== Pyrogallol ==

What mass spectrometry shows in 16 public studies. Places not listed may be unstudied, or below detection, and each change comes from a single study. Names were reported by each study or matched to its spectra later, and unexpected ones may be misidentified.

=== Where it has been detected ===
urine (Homo sapiens)  3 studies
cultured cells (Escherichia coli)  2 studies
leaf (Arabidopsis thaliana)  1 study
skeletal muscle (Bos taurus)  1 study
saliva (Homo sapiens)  1 study
feces (Homo sapiens)  1 study
HEK293T cells (Homo sapiens)  1 study
blood serum (Mus musculus)  1 study
blood serum (Mus musculus with Bacteroides thetaiotaomicron with Collinsella aerofaciens with Eubacterium rectale with Parabacteroides distasonis with Edwardsiella tarda)  1 study
blood serum (Mus musculus with Bacteroides thetaiotaomicron with Collinsella aerofaciens with Eubacterium rectale with Parabacteroides distasonis with Edwardsiella tarda with Clostridium sporogenes)  1 study
blood serum (Mus musculus with Bacteroides thetaiotaomicron)  1 study
blood serum (Mus musculus with Clostridium sporogenes)  1 study
urine (Mus musculus)  1 study
urine (Mus musculus with Bacteroides thetaiotaomicron with Collinsella aerofaciens with Eubacterium rectale with Parabacteroides distasonis with Edwardsiella tarda)  1 study
urine (Mus musculus with Bacteroides thetaiotaomicron with Collinsella aerofaciens with Eubacterium rectale with Parabacteroides distasonis with Edwardsiella tarda with Clostridium sporogenes)  1 study
urine (Mus musculus with Bacteroides thetaiotaomicron)  1 study
urine (Mus musculus with Clostridium sporogenes)  1 study
urine (Mus musculus with Anaerostipes sp.)  1 study
urine (Mus musculus with Citrobacter portucalensis)  1 study
feces (Mus musculus)  1 study
heart (Mus musculus)  1 study
plant tissue (Persicaria chinensis)  1 study
mixed tissues (Syzygium hancei)  1 study
feces (microbial community with Canis lupus familiaris)  1 study

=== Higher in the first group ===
serum of adult mice; chronic 1% CCl4 vs olive oil control: 1.7x (n=6)
urine of adult male Swiss Webster mice; conventional microbiota vs germ-free: 8.2x (n=3)

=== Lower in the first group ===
serum of adult mice; acute 5% CCl4 (single dose) vs olive oil control: 3.4x (n=6)